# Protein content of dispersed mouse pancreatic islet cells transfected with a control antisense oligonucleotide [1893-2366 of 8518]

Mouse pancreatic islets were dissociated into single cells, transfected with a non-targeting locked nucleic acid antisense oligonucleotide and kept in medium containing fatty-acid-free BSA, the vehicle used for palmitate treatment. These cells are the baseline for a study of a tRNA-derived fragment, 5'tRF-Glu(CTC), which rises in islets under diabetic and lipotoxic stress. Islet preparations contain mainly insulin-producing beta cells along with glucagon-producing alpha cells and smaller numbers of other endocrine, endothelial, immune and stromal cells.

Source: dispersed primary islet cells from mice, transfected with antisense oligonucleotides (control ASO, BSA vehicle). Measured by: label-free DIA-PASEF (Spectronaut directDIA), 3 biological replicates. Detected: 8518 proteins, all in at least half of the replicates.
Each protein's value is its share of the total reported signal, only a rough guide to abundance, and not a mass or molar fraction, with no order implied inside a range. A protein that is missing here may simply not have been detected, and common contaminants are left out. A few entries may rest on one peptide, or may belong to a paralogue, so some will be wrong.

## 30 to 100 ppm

| gene name | accession |
| --- | --- |
| Aamp | J3QN89 |
| Abcc4 | E9Q236 |
| Abcf3 | Q8K268 |
| Abi1 | Q8CBW3 |
| Acad11 | Q80XL6 |
| Acot8 | P58137 |
| Acox1 | Q9R0H0 |
| Acp6 | Q8BP40 |
| Acsl4 | Q9QUJ7 |
| Acsl5 | Q8JZR0 |
| Actl6a | Q9Z2N8 |
| Adam10 | O35598 |
| Add1 | Q9QYC0 |
| Adgrg1 | Q8K209 |
| Adnp | Q9Z103 |
| Afdn | E9Q852 |
| Agpat1 | A0A0R4J263 |
| Agpat3 | Q9D517 |
| Ahnak | E9Q616 |
| Akt1s1 | Q9D1F4 |
| Alg10b | Q3UGP8 |
| Alyref | O08583 |
| Amt | Q8CFA2 |
| Ang | P21570 |
| Ankrd44 | B2RXR6 |
| Anks1a | P59672 |
| Anks4b | Q8K3X6 |
| Ap1g2 | O88512 |
| Ap3s1 | Q9DCR2 |
| Aqr | Q8CFQ3 |
| Araf | P04627 |
| Arfgap1 | Q9EPJ9 |
| Arfgef2 | A2A5R2 |
| Arhgef12 | Q8R4H2 |
| Armc8 | G3X920 |
| Arpc3 | Q9JM76 |
| Arsa | P50428 |
| Asah2 | Q9JHE3 |
| Ascc3 | E9PZJ8 |
| Atad3a | Q925I1 |
| Atg3 | Q9CPX6 |
| Atl2 | Q6PA06 |
| Atp6v0a2 | P15920 |
| Atp8b1 | Q148W0 |
| Birc6 | O88738 |
| Bles03 | Q8VD62 |
| Bmp1 | P98063 |
| Bnip1 | Q6QD59 |
| Bsg | P18572 |
| C1qbp | Q8R5L1 |
| C3 | P01027 |
| Ca15 | Q99N23 |
| Cacna2d1 | O08532 |
| Cacybp | Q9CXW3 |
| Camk2g | Q923T9 |
| Cand2 | Q6ZQ73 |
| Casr | Q9QY96 |
| Cast | Q8CE80 |
| Castor2 | Q8CAB8 |
| Ccar1 | Q8CH18 |
| Ccdc22 | Q9JIG7 |
| Ccdc6 | D3YZP9 |
| Ccdc93 | Q7TQK5 |
| Cdk4 | P30285 |
| Ceacam1 | P31809 |
| Cela1 | Q91X79 |
| Chkb | O55229 |
| Chmp1b1 | Q99LU0 |
| Chp1 | P61022 |
| Ciapin1 | Q8WTY4 |
| Clasp1 | E9Q6L0 |
| Clcn3 | A0A6Q6Q7B9 |
| Clic4 | Q9QYB1 |
| Clns1a | Q923F1 |
| Cluh | A0A0R4J140 |
| Cmtr1 | Q9DBC3 |
| Cnbp | P53996 |
| Cobll1 | Q3UMF0 |
| Cog3 | E9QL65 |
| Cops3 | O88543 |
| Copz1 | P61924 |
| Coro2b | Q8BH44 |
| Cox6b1 | P56391 |
| Cpn1 | Q9JJN5 |
| Cpsf1 | Q9EPU4 |
| Cpsf3 | Q9QXK7 |
| Crip1 | P63254 |
| Cse1l | Q9ERK4 |
| Csnk1a1 | Q8BK63 |
| Csnk1d | Q9DC28 |
| Ctbs | Q8R242 |
| Cul1 | Q9WTX6 |
| Cul2 | Q9D4H8 |
| Cul4b | A2A432 |
| Cyth2 | P63034 |
| Dcx | O88809 |
| Ddx42 | Q810A7 |
| Ddx46 | Q569Z5 |
| Dek | Q7TNV0 |
| Denr | Q9CQJ6 |
| Derl2 | Q8BNI4 |
| Dgke | Q9R1C6 |
| Dhodh | O35435 |
| Dipk2a | Q3USZ8 |
| Dlg1 | Q811D0 |
| Dmxl1 | Q6PNC0 |
| Dnaja2 | Q9QYJ0 |
| Dnaja4 | Q9JMC3 |
| Dnajb1 | Q9QYJ3 |
| Dnajb4 | Q9D832 |
| Dnajc5 | P60904 |
| Dnm1 | P39053 |
| Dnm1l | Q8K1M6 |
| Drg1 | P32233 |
| Dthd1 | A0A571BG01 |
| Dus3l | A0A0R4IZY9 |
| Dync1li2 | Q6PDL0 |
| Dync2h1 | Q45VK7 |
| Echdc1 | Q9D9V3 |
| Ehd1 | Q9WVK4 |
| Ehd3 | Q9QXY6 |
| Ehhadh | Q9DBM2 |
| Eif4g3 | A0AAA9WW03 |
| Emb | P21995 |
| Emc1 | Q8C7X2 |
| Emc3 | Q99KI3 |
| Emc4 | Q9CZX9 |
| Emilin1 | Q99K41 |
| Eml2 | Q7TNG5 |
| Enpp2 | Q9R1E6 |
| Ep400 | Q8CHI8 |
| Epg5 | Q80TA9 |
| Ergic2 | Q9CR89 |
| Ern1 | Q9EQY0 |
| Ethe1 | Q9DCM0 |
| Exoc1 | Q6P1Y9 |
| Exoc2 | Q9D4H1 |
| Ezr | P26040 |
| F11r | O88792 |
| Fah | P35505 |
| Fam120c | Q8C3F2 |
| Fam20c | Q5MJS3 |
| Fam91a1 | Q3UVG3 |
| Fam98a | Q3TJZ6 |
| Fbxo2 | Q80UW2 |
| Fcsk | Q7TMC8 |
| Fdps | Q920E5 |
| Fermt2 | Q8CIB5 |
| Fhip2a | Q8CDM8 |
| Fkbp5 | Q64378 |
| Fkbp9 | Q9Z247 |
| Fmnl2 | A2APV2 |
| Gabarapl2 | P60521 |
| Gak | Q99KY4 |
| Galc | P54818 |
| Gart | Q64737 |
| Gatm | Q9D964 |
| Gbe1 | Q9D6Y9 |
| Gbp3 | Q61107 |
| Gbp9 | Q8BTS3 |
| Gcdh | Q60759 |
| Ggps1 | Q9WTN0 |
| Ggt1 | Q60928 |
| Gls | D3Z7P3 |
| Gm20521 | D3Z5F7 |
| Gnpda2 | Q9CRC9 |
| Gnpnat1 | Q9JK38 |
| Golga3 | E9QP99 |
| Gopc | Q8BH60 |
| Gorasp1 | Q91X51 |
| Gphn | Q8BUV3 |
| Gripap1 | Q8VD04 |
| Grk2 | Q99MK8 |
| Gsk3b | Q9WV60 |
| Gspt1 | Q8R050 |
| H1-3 | P43277 |
| H3c1 | P68433 |
| H6pd | Q8CFX1 |
| Hdac1 | O09106 |
| Hectd1 | F8WIE5 |
| Hgs | Q99LI8 |
| Hint3 | Q9CPS6 |
| Hmgn5 | Q9JL35 |
| Hnrnph3 | D3YWT1 |
| Hook1 | Q8BIL5 |
| Hsdl1 | Q8BTX9 |
| Hspa1a | Q61696 |
| Iapp | P12968 |
| Ifit1 | Q64282 |
| Igf1r | Q60751 |
| Ik | Q9Z1M8 |
| Ilk | O55222 |
| Inpp5f | Q8CDA1 |
| Ints3 | Q7TPD0 |
| Irf2bpl | Q8K3X4 |
| Itgav | P43406 |
| Jagn1 | Q5XKN4 |
| Kdelr1 | Q99JH8 |
| Khdc4 | Q3TCX3 |
| Kif2a | P28740 |
| Klc2 | D3YXZ3 |
| Kpna1 | Q60960 |
| Kpna4 | O35343 |
| Ksr1 | Q61097 |
| Ktn1 | A0A087WQQ5 |
| Lactb2 | Q99KR3 |
| Larp4 | Q8BWW4 |
| Larp4b | Q6A0A2 |
| Lcp1 | Q61233 |
| Ldlr | P35951 |
| Lemd2 | Q6DVA0 |
| Llgl2 | Q3TJ91 |
| Lmo7 | E9PYF4 |
| Lnpk | Q7TQ95 |
| Lpl | P11152 |
| Lsm14b | Q8CGC4 |
| Lsm2 | O35900 |
| Lsm3 | P62311 |
| Luc7l | Q9CYI4 |
| Lxn | P70202 |
| Madd | A2AGQ5 |
| Magee1 | Q6PCZ4 |
| Man1c1 | Q6NXK9 |
| Map3k15 | A2AQW0 |
| Map7 | E9QMU3 |
| Mark2 | E9QMP6 |
| Mat2a | Q3THS6 |
| Mblac2 | Q8BL86 |
| Mboat2 | Q8R3I2 |
| Me2 | Q99KE1 |
| Mecp2 | D3Z7U4 |
| Memo1 | Q91VH6 |
| Metap2 | O08663 |
| Mmab | Q9D273 |
| Mob1b/Mob1a | Q8BPB0 |
| Mob2 | Q8VI63 |
| Mospd2 | Q9CWP6 |
| Mpi | Q924M7 |
| Mrpl16 | Q99N93 |
| Mta2 | Q9R190 |
| Mta3 | Q924K8 |
| Mtch1 | Q791T5 |
| Mthfd2 | P18155 |
| Mtmr3 | B1ATD5 |
| Mtnd5 | P03921 |
| Mtor | Q9JLN9 |
| Mtpap | Q9D0D3 |
| Mtx1 | P47802 |
| Mtx2 | O88441 |
| Mvb12a | Q78HU3 |
| Myo1d | Q5SYD0 |
| Ncald | Q91X97 |
| Ndrg3 | Q9QYF9 |
| Ndufaf1 | Q9CWX2 |
| Ndufaf2 | Q59J78 |
| Ndufs6 | P52503 |
| Ndufv2 | Q9D6J6 |
| Nelfa | Q8BG30 |
| Nfrkb | Q6PIJ4 |
| Nfu1 | Q9QZ23 |
| Nfxl1 | E9Q8I7 |
| Niban1 | Q3UW53 |
| Nit1 | Q8VDK1 |
| Nit2 | Q9JHW2 |
| Nmi | O35309 |
| Nmral1 | Q8K2T1 |
| Nmt2 | O70311 |
| Nolc1 | E9Q5C9 |
| Nsun2 | Q1HFZ0 |
| Nt5dc2 | A0A2I3BR81 |
| Nudcd1 | A0A2K6EDK3 |
| Nudt21 | Q9CQF3 |
| Numa1 | E9Q7G0 |
| Nup98 | A0A1B0GSX7 |
| Nxpe5 | E0CX47 |
| Ociad1 | Q9CRD0 |
| Ocrl | Q6NVF0 |
| Osbpl10 | S4R1M9 |
| Osbpl8 | B9EJ86 |
| Osgep | A0A0R4J1Y3 |
| Pak3 | Q61036 |
| Pamr1 | Q8BU25 |
| Pard3 | Q99NH2 |
| Pbld2 | Q9CXN7 |
| Pcsk1n | Q9QXV0 |
| Pcyox1l | Q8C7K6 |
| Pdcd6 | P12815 |
| Pde3b | E9QLQ3 |
| Pdhx | Q8BKZ9 |
| Pdlim5 | Q8CI51 |
| Pelp1 | Q9DBD5 |
| Pfas | Q5SUR0 |
| Phyhipl | Q8BGT8 |
| Pi4ka | E9Q3L2 |
| Pibf1 | E9Q6K3 |
| Pigk | Q9CXY9 |
| Pip4k2c | Q91XU3 |
| Pitpnb | P53811 |
| Pklr | E9Q509 |
| Plp2 | Q9R1Q7 |
| Pls3 | Q99K51 |
| Pmpca | Q9DC61 |
| Pnpt1 | Q8K1R3 |
| Pofut2 | Q8VHI3 |
| Poldip3 | Q8BG81 |
| Ppp1r12a | Q9DBR7 |
| Ppp1r21 | Q3TDD9 |
| Ppp2r5a | Q6PD03 |
| Ppp2r5c | Q60996 |
| Ppp4r3a | E9Q481 |
| Ppp5c | Q60676 |
| Prkcb | P68404 |
| Prl7c1 | Q9CRB5 |
| Prpf40a | Q9R1C7 |
| Prpsap1 | B1AT82 |
| Psmd8 | Q9CX56 |
| Psme4 | Q5SSW2 |
| Ptprf | A2A8L5 |
| Ptrh2 | Q8R2Y8 |
| Pygl | Q9ET01 |
| Q8VE95 | Q8VE95 |
| Rab35 | Q6PHN9 |
| Rab39b | Q8BHC1 |
| Rae1 | Q8C570 |
| Ralbp1 | Q62172 |
| Ranbp2 | Q9ERU9 |
| Ranbp3 | Q9CT10 |
| Rasgrf2 | P70392 |
| Rbbp4 | Q60972 |
| Rbm10 | Q99KG3 |
| Rbm12 | Q8R4X3 |
| Rbm39 | Q8VH51 |
| Rbm8a | Q9CWZ3 |
| Rcn1 | Q05186 |
| Rdh11 | Q9QYF1 |
| Rhpn2 | Q8BWR8 |
| Rictor | Q6QI06 |
| Rint1 | Q8BZ36 |
| RO60 | O08848 |
| Rock2 | F8VPK5 |
| Rp2 | Q9EPK2 |
| Rpl19 | P84099 |
| Rpl22l1 | Q9D7S7 |
| Rraga | Q80X95 |
| Rragc | Q99K70 |
| RTRAF | Q9CQE8 |
| Rundc3a | O08576 |
| Runx2 | Q08775 |
| Rusf1 | A0A0R4J0B5 |
| Safb | D3YXK2 |
| Sar1b | Q9CQC9 |
| Sart3 | Q9JLI8 |
| Sbds | P70122 |
| Scaf8 | Q6DID3 |
| Scamp2 | Q9ERN0 |
| Scrn2 | Q8VCA8 |
| Scyl2 | Q8CFE4 |
| Scyl3 | Q9DBQ7 |
| Sdf4 | Q61112 |
| Sec24a | A2AA71 |
| Sec62 | Q8BU14 |
| Selenot | P62342 |
| Septin5 | Q9Z2Q6 |
| Serpinb1a | Q9D154 |
| Serpinb9 | O08797 |
| Serping1 | P97290 |
| Sf3a1 | Q8K4Z5 |
| Sf3a3 | Q9D554 |
| Sgk2 | Q9QZS5 |
| Sgsm3 | Q8VCZ6 |
| Sh3gl2 | Q62420 |
| Sh3glb2 | A2AWI7 |
| Shtn1 | Q8K2Q9 |
| Sirt5 | Q8K2C6 |
| Skp1 | Q9WTX5 |
| Slc25a35 | Q5SWT3 |
| Slc27a1 | Q60714 |
| Slc33a1 | Q99J27 |
| Slc35g2 | D3YVE8 |
| Slc39a10 | Q6P5F6 |
| Slc4a7 | F8VQC9 |
| Slc7a8 | Q9QXW9 |
| Sltm | Q8CH25 |
| Smarcd2 | Q99JR8 |
| Smarce1 | O54941 |
| Smc1a | Q9CU62 |
| Smc3 | Q9CW03 |
| Smim1 | P0C8K7 |
| Smpd2 | O70572 |
| Snap29 | Q9ERB0 |
| Snap47 | Q8R570 |
| Sntb2 | Q61235 |
| Snx3 | Q78ZM0 |
| Snx5 | Q9D8U8 |
| Snx9 | Q91VH2 |
| Sorl1 | O88307 |
| Sqle | P52019 |
| Srpra | Q9DBG7 |
| Srrm2 | Q8BTI8 |
| Srrt | Q99MR6 |
| Srsf11 | E9Q6E5 |
| Stat5a | P42230 |
| Stx12 | Q9ER00 |
| Stx18 | Q8VDS8 |
| Stx5 | Q8K1E0 |
| Stxbp5 | Q8K400 |
| Sult1c2 | Q9D939 |
| Supv3l1 | Q80YD1 |
| Syn2 | Q64332 |
| Synj1 | D3Z656 |
| Syt7 | A0A2C9F2C1 |
| Sytl5 | Q80T23 |
| Tagln | P37804 |
| Tbc1d8b | A3KGB4 |
| Tbcd | Q8BYA0 |
| Tcea1 | P10711 |
| Tcerg1 | Q8CGF7 |
| Tcn2 | O88968 |
| Tenm2 | Q9WTS5 |
| Tent5a | D3Z5S8 |
| Thbs1 | P35441 |
| Thnsl2 | Q80W22 |
| Thoc1 | Q8R3N6 |
| Thoc2 | B1AZI6 |
| Tial1 | P70318 |
| Timm44 | O35857 |
| Tm9sf1 | Q9DBU0 |
| Tmed11 | Q9D2R4 |
| Tmem165 | P52875 |
| Tmem167a | Q9CR64 |
| Tmem245 | B1AZA5 |
| Tmem30a | Q8VEK0 |
| Tnks1bp1 | P58871 |
| Top2b | Q64511 |
| Tpp1 | O89023 |
| Tpr | F6ZDS4 |
| Tprkb | Q8QZZ7 |
| Trabd | Q99JY4 |
| Trip12 | G5E870 |
| Trmt5 | Q9D0C4 |
| Trmt6 | Q8CE96 |
| Tuba1c | P68373 |
| Tubb2b | Q9CWF2 |
| Twf2 | Q9Z0P5 |
| U2af1l4 | Q8BGJ9 |
| U2surp | Q6NV83 |
| Uaca | A0A0R4J0S7 |
| Ube2h | P62257 |
| Ube2o | Q6ZPJ3 |
| Ubxn1 | Q922Y1 |
| Uchl1 | Q9R0P9 |
| Unc45a | Q99KD5 |
| Upf2 | A2AT37 |
| Uqcr10 | Q8R1I1 |
| Use1 | Q9CQ56 |
| Usp10 | P52479 |
| Usp35 | M0QWN7 |
| Usp8 | Q80U87 |
| Vac14 | Q80WQ2 |
| Vps16 | Q920Q4 |
| Vps36 | Q91XD6 |
| Vps50 | Q8CI71 |
| Washc2 | Q6PGL7 |
| Washc5 | Q8C2E7 |
| Wdfy1 | E9Q4P1 |
| Wdr5 | P61965 |
| Wdr7 | Q920I9 |
| Wls | Q6DID7 |
| Xrn2 | Q9DBR1 |
| Ybx3 | Q9JKB3 |
| Yes1 | Q04736 |
| Znf326 | O88291 |
| Znf330 | Q922H9 |
| Zw10 | O54692 |